Title: Pitpnc1 – Phosphatidylinositol transfer protein, cytoplasmic 1 in Rattus norvegicus [A0A8I6A182]

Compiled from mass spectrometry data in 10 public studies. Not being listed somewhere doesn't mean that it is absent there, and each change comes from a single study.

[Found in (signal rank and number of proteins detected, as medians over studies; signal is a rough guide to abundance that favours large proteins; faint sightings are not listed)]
* neurointermediate lobe of pituitary | rank 2000 of 7000 (1 study)
* frontal cortex | rank 1900 of 4800 (1 study)
* hippocampus | rank 2600 of 6000 (2 studies, 2500 to 2800)
* kidney tubules | rank 2700 of 5900 (1 study)
* glomerulus | rank 2900 of 6200 (1 study)
* INS-1E cells | rank 3900 of 10000 (1 study)
* spinal cord | rank 3400 of 6700 (2 studies, 2800 to 4100)

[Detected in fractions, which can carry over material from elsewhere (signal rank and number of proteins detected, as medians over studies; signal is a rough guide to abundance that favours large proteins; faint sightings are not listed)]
* INS-1E cells, cytoplasm | rank 2000 of 6800 (1 study)

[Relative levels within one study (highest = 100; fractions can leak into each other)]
* tumor cell spheroids 100, microvascular fragment spheroids 74, angiotumoroids 47
* fractions of INS-1E cells: cytoplasm 100, whole 36, nucleus 4, membranes 2

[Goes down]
* angiotumoroid (tumor cells plus microvascular fragments) vs tumor cell spheroid [angiotumoroids of primary rat breast tumor cells co-cultured with adipose-derived microvascular fragments in low-attachment culture vs spheroids of primary rat breast tumor cells grown in low-attachment culture]: 2.1-fold (n=4)
* angiotumoroid (tumor cells plus microvascular fragments) vs microvascular fragment spheroid [angiotumoroids of primary rat breast tumor cells co-cultured with adipose-derived microvascular fragments in low-attachment culture vs spheroids of rat adipose-derived microvascular fragments grown in low-attachment culture]: 1.5-fold (n=4)

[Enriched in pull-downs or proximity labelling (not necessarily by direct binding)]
* wild-type 14-3-3 pull-down vs K49E mutant 14-3-3 pull-down, both with vehicle [GST-14-3-3 epsilon pull-downs from cortical neuron lysate of embryonic rats]: quantified only in WT vehicle (n=3)

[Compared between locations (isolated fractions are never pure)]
* cytoplasm vs total lysate [Rattus norvegicus INS-1E cells]: 1.9-fold higher (n=3)
* membrane fraction vs total lysate [Rattus norvegicus INS-1E cells]: 18-fold lower (n=3)
* nucleus vs total lysate [Rattus norvegicus INS-1E cells]: 9.1-fold lower (n=3)